BIN1 Bridging integrator 1, Macaca fascicularis

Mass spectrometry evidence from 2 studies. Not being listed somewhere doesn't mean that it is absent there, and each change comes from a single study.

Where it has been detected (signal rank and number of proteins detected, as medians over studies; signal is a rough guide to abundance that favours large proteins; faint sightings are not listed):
- cerebral cortex; rank 120 of 5300 (1 study)
- spinal cord; rank 210 of 5200 (1 study)

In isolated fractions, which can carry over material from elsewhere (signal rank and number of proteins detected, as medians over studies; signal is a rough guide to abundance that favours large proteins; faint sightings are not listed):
- cerebral cortex, synaptosomes; rank 170 of 7900 (1 study)